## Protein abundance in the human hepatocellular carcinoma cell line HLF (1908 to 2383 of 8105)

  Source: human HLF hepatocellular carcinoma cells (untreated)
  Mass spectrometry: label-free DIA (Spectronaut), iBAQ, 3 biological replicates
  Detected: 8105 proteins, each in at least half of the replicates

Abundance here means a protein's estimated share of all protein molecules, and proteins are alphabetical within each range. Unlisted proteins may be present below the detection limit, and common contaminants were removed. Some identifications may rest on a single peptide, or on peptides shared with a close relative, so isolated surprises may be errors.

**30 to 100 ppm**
  AAMP
  AAR2
  AARSD1
  AATF
  ABCD3
  ABI1
  ABI2
  ACADSB
  ACIN1
  ACYP1
  AFAP1L2
  AFG2A
  AGK
  AHCYL1
  AHCYL2
  AKAP17A
  AKT1S1
  ALCAM
  ALDH16A1
  ALKBH5
  AMDHD2
  AP1B1
  AP1G1
  AP3B1
  APOBEC3C
  ARF5
  ARHGEF1
  ARL8B
  ARPC5L
  ATP5PF
  ATP6V1B1
  ATP6V1C1
  BCAT2
  BNIP1
  BPHL
  BUD23
  C11orf54
  CCDC12
  CCNB1
  CD151
  CDC34
  CDCA3
  CDK11B
  CDK5RAP3
  CERS2
  CETN2
  CHD4
  CHERP
  CHMP1B
  CHMP3
  CHMP6
  CIAO2B
  CLPTM1
  CNBP
  COASY
  COX6B1
  COX7A2L
  CPSF3
  CPT1A
  CRIPT
  CSK
  CSNK1A1
  CSTF3
  CTNNB1
  CUL2
  CUTC
  CXADR
  CYB5A
  DDX41
  DDX50
  DDX54
  DERA
  DHX30
  DNAJC11
  DNAJC3
  DPF2
  DYNC1LI2
  DYNLRB1
  EDC4
  EIF2B2
  EIF2B3
  EIF2B4
  EIF2B5
  ELAC2
  EMC1
  EMC6
  EPHX1
  ERC1
  EXOSC10
  FAM98A
  FAM98B
  FHOD1
  FKBP5
  FKBP9
  FRG1
  GBA1
  GFPT2
  GINS1
  GINS3
  GLIPR2
  GORASP2
  GRSF1
  GSDME
  GTF2F1
  HDGFL2
  HIKESHI
  HIP1R
  HLA-B
  HMGN1
  HPCAL1
  HSDL2
  IAH1
  IMP3
  IMP4
  ISYNA1
  KATNA1
  KIF11
  KIF2C
  KLC1
  KLC2
  LAMB1
  LAMC1
  LAS1L
  LIN7C
  LLGL1
  LUC7L3
  M6PR
  MAIP1
  MAP1B
  MAPK3
  MCMBP
  ME2
  MEMO1
  METAP1
  METAP2
  MGME1
  MGST1
  MGST3
  MIEF1
  MIX23
  MOB4
  MOGS
  MOV10
  MPP1
  MPRIP
  MRE11
  MRPL14
  MRPL19
  MRPL22
  MRPL28
  MRPL37
  MRPL39
  MRPL45
  MRPS18B
  MRPS2
  MRPS25
  MRPS26
  MT-ATP8
  MYEF2
  NACAD
  NBN
  NCBP2
  NDC80
  NDRG1
  NDUFA10
  NDUFA6
  NDUFA9
  NDUFAF4
  NDUFB11
  NDUFB2
  NDUFB3
  NDUFB9
  NDUFC2
  NDUFS8
  NECAP1
  NECAP2
  NELFA
  NEU1
  NFKB2
  NFS1
  NFYA
  NGDN
  NHERF2
  NIPSNAP2
  NLE1
  NME4
  NMES1
  NOL6
  NPC2
  NRBP1
  NUBP1
  NUBP2
  NUCB2
  NUDT16
  NUP62
  NXF1
  NXN
  OCLN
  OGFOD1
  OGT
  OSGEP
  OVCA2
  OXA1L
  OXSR1
  P3H1
  P3H2
  PAF1
  PAIP1
  PAK1IP1
  PAK4
  PAPSS1
  PDCD11
  PDCD2L
  PDE12
  PDS5A
  PEF1
  PFKM
  PHPT1
  PLAA
  PLOD3
  PLPBP
  PLRG1
  PMPCB
  POGLUT3
  POLD1
  POLD2
  POLR1D
  POLR1G
  POLR2C
  POLR2H
  PON2
  PPIL3
  PPL
  PPP1R13L
  PPP1R18
  PPP1R8
  PRKAA1
  PROCR
  PRPF4
  PSMB9
  PSMG3
  PTBP2
  PTK2
  PUDP
  PXN
  QNG1
  QTRT1
  RAB34
  RAB43
  RAB8A
  RAMAC
  RANBP3
  RBFOX2
  RBM17
  RBM25
  RBM4
  RBM42
  RDH11
  RGS10
  RING1
  RNASEH2A
  RNF114
  RNMT
  RO60
  RRAS2
  RRP1
  RRP15
  RRP1B
  RRP9
  RTKN
  S100A13
  SAMM50
  SAP30BP
  SARS2
  SART3
  SCD
  SDC4
  SEC13
  SEC23IP
  SF3B5
  SH3GLB2
  SLC35B2
  SLC39A14
  SMARCC1
  SMARCC2
  SMARCE1
  SMG9
  SNAP23
  SNAPIN
  SNF8
  SNX1
  SNX17
  SNX9
  SORD
  SPAG5
  SPAG9
  SPANXB1
  SPATS2L
  SPC24
  SPIRE1
  SPRYD4
  SPTLC1
  SRI
  STIM1
  STOM
  STT3B
  SUCLA2
  SUPT5H
  SYNGR2
  SYPL1
  TBCE
  TBL3
  TCOF1
  TECR
  TEX264
  TGFB1I1
  THOC1
  THOC6
  TIGAR
  TM9SF3
  TMED4
  TMED7
  TMEM11
  TMEM123
  TMEM126A
  TMEM205
  TMEM214
  TNKS1BP1
  TOLLIP
  TOM1L2
  TOMM20
  TOMM6
  TPM2
  TPP1
  TRAPPC1
  TRAPPC4
  TRIM16
  TRMT10C
  TRMT6
  TSEN15
  TSEN34
  TSFM
  TUBB4A
  UBA3
  UBA6
  UBE2G2
  UBE2H
  UBE2L6
  UBE2R2
  UBXN7
  USP15
  USP9X
  UTP11
  UTRN
  VPS25
  VPS4A
  WDR5
  WDR82
  XPO5
  XRCC1
  YES1
  YIF1B
  YTHDF2
  ZC3HAV1
  ZC3HAV1L
  ZMPSTE24
  ZNF326
  ZNF444
  ZNF706
  ZRANB2

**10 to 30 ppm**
  AAAS
  ACACA
  ACY1
  ALDH4A1
  ANAPC7
  AP1S1
  ARL6IP1
  ARPC1A
  ATP6AP2
  C1D
  CCDC137
  CD70
  CHEK1
  CNOT3
  COL18A1
  COMMD2
  CTBP1
  CUL3
  DCAF13
  DDAH1
  DHRS4
  DHX16
  DNAAF5
  DNAJC10
  DTD1
  DUSP12
  ECE1
  ECPAS
  EMC4
  EPS8
  EXOSC8
  FGF2
  GALNT7
  GFM1
  GNA13
  GNL3L
  GPN1
  H1-3
  HINT2
  HSD17B11
  ISOC2
  KLC4
  KPNA1
  LAMTOR4
  LARP4B
  LENG1
  LNPEP
  LSM14A
  MAGT1
  MAPK14
  MPG
  MRPS35
  NCAPD2
  NDUFS6
  NOC3L
  NOL10
  NOMO2
  NT5C
  NT5DC1
  NUP155
  OGFR
  OSTF1
  PC
  PIH1D1
  PM20D2
  PMPCA
  POLA2
  POLR2F
  PPIE
  PPM1B
  PREB
  PRMT3
  PRTFDC1
  PURB
  RAB35
  RAB5B
  RAD21
  RASSF2
  RAVER1
  RIDA
  RNF2
  SCAMP1
  SEC23B
  SEH1L
  SHMT1
  SNTB2
  SYNJ2BP
  SZRD1
  TACC3
  TAF9
  TATDN1
  TBCC
  TES
  THOP1
  TPD52
  TPP2
  TSSC4
  UFL1
  UPF3B
  VAMP7
  WDR55
  WIPF2
  YARS2
  YRDC
  ZNF692
  ZW10